Fast-twitch versus slow-twitch fibers in untrained human vastus lateralis

Single fibers from freeze-dried vastus lateralis biopsies of healthy, untrained young men were typed by dot-blotting for slow (MHC I) or fast (MHC II) myosin heavy chain. Fibers of each type were pooled per biopsy and analysed by label-free proteomics. Here fast-twitch pools are compared with slow-twitch pools taken from the same biopsies before training.

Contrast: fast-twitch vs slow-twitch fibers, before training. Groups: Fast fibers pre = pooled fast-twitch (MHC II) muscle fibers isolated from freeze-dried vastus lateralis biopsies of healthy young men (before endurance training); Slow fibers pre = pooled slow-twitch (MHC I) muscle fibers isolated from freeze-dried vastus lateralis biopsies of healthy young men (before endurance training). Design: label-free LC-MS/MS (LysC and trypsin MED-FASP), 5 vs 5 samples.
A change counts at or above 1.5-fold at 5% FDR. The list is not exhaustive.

Of 2059 proteins tested, 96 were higher and 90 lower in “Fast fibers pre” than in “Slow fibers pre”.

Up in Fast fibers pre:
MYH2: 22×; NIBAN1: 17×; ATP2A1: 17×; TNNT3: 17×; TNNI2: 13×; TNNC2: 9.7×; MYBPC2: 8.6×; MYH4: 7.6×; MYL11: 6.9×; AHNAK2: 4.8×; EIF5B: 4.2×; GPD2: 3.2×; LDHA: 3.2×; CARNS1: 3.1×; PHKA1: 3×; PHKB: 2.8×; PPP3CB: 2.8×; AK1: 2.8×; PDLIM7: 2.8×; MYL1: 2.7×.
PHKG1: 2.5×; PGK1: 2.4×; TPM1: 2.3×; FBP2: 2.3×; PFKM: 2.3×; TRDN: 2.3×; GMPR: 2.2×; GPD1: 2.2×; S100A4: 2.1×; ENO3: 2.1×; CACNB1: 2.1×; E7EPW1: 2.1×; ALDOC: 2.1×; CACNA1S: 2×; PPP3CA: 2×; CASQ1: 2×; PYGM: 2×; PPP3R1: 2×; CMBL: 1.9×; H0YH47: 1.9×.
TMEM205: 1.9×; SLC37A4: 1.9×; JPH1: 1.9×; ALDH1L1: 1.8×; DCPS: 1.8×; GAPDH: 1.8×; IPO7: 1.8×; PRR33: 1.8×; RAB1B: 1.8×; ELOC: 1.8×; TECR: 1.8×; MYOZ3: 1.8×; NAMPT: 1.7×; GALK1: 1.7×; PKM: 1.7×; GPI: 1.7×; FHOD1: 1.7×; GSPT1: 1.7×; MLEC: 1.7×; AGL: 1.7×.
PFKFB1: 1.7×; RYR1: 1.7×; AASDHPPT: 1.7×; FSD2: 1.7×; ALDOA: 1.7×; DHRS7: 1.7×; BANF1: 1.7×; AKT2: 1.6×; EIF4A2: 1.6×; OSBPL1A: 1.6×; UBE2D1: 1.6×; PSMD7: 1.6×; CMYA5: 1.6×; PPP1R3A: 1.6×; PGM1: 1.6×; ADSL: 1.6×; JPH2: 1.5×; JSRP1: 1.5×; PPM1A: 1.5×; PGAM2: 1.5×.
NUBP2: 1.5×; SMTNL2: 1.5×; FITM1: 1.5×; GAMT: 1.5×; OTUB1: 1.5×; RYR2: 1.5×; DNPH1: 1.5×.

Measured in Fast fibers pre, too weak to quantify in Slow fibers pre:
AMOT: 4/5 replicates; NAB2: 5/5 replicates; URM1: 4/5 replicates; KLHL33: 4/5 replicates; VKORC1L1: 5/5 replicates; COX11: 4/5 replicates; RANBP6: 5/5 replicates; MBNL1: 5/5 replicates; CDS2: 4/5 replicates.

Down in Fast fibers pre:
MYOZ2: 150×; TNNI1: 120×; TNNC1: 86×; TNNT1: 80×; TPM3: 75×; MYL3: 60×; MYL6B: 51×; DPYSL3: 44×; MYL5: 40×; MYH7: 38×; MYL2: 30×; CKB: 29×; TPM4: 28×; LDHB: 9.7×; G6PD: 9.6×.
MVP: 9.1×; L3HYPDH: 7.2×; CES2: 6.6×; FUBP1: 6.1×; CASQ2: 6×; ME2: 5.7×; PGM5: 5.2×; DYNC1LI2: 5×; IDI2: 4.7×; AKR1C3: 4.1×; HMGN2/HMGN3: 4×; EEA1: 3.5×; TPPP3: 3.4×; EML2: 3.1×; PTPN11: 2.9×.
TPR: 2.8×; APEX1: 2.5×; CYB5R1: 2.5×; HSPB6: 2.5×; GPD1L: 2.4×; ECI2: 2.3×; MCU: 2.3×; UROD: 2.3×; ECH1: 2.2×; RBM3: 2.2×; MYOM3: 2.1×; AKR1C1: 2.1×; SNRPD2: 2.1×; HSDL2: 2×; ALDH7A1: 2×.
DNAJA4: 2×; SUOX: 1.9×; ECHS1: 1.9×; MDH1: 1.9×; MPC2: 1.9×; ANKRD2: 1.8×; ETFB: 1.8×; FUS: 1.8×; PFN2: 1.8×; XIRP1: 1.8×; ISOC1: 1.8×; NDUFB10: 1.8×; COQ8A: 1.8×; RPLP1: 1.8×; DIABLO: 1.8×.
MRPS34: 1.7×; LMOD2: 1.7×; CUL4A: 1.7×; TGM2: 1.7×; ALDH5A1: 1.7×; ETFA: 1.7×; LRRC39: 1.7×; TIMM13: 1.7×; PPA2: 1.7×; ACOT1: 1.7×; TMLHE: 1.6×; NIT1: 1.6×; CRYAB: 1.6×; GARS1: 1.6×; CTPS1: 1.6×.
PHB2: 1.6×; FABP3: 1.6×; HADHA: 1.6×; SMPX: 1.6×; CPT2: 1.6×; H2BC14/H2BC15/H2BC9/…: 1.6×; YWHAQ: 1.6×; CRAT: 1.6×; NDUFA8: 1.6×; IDH2: 1.6×; YWHAZ: 1.6×; PRKCSH: 1.6×; HADH: 1.6×; HINT2: 1.5×; SERPINB6: 1.5×.

Fiber-specific contractile isoforms give the largest differences. Fast pools are enriched in MYH2, MYH4, the fast troponins, MYBPC2 and ATP2A1, and slow pools in MYH7, the slow troponins, MYL2, MYL3, TPM3 and myozenin-2. Fast fibers also carry more glycolytic and glycogenolytic machinery (LDHA, PFKM, PGK1 and the phosphorylase kinase subunits), whereas slow fibers have more LDHB and malic enzyme 2, and mitochondrial proteins as a whole tend to be slightly higher in slow fibers. Protein Niban 1, angiomotin and NAB2 mark fast fibers.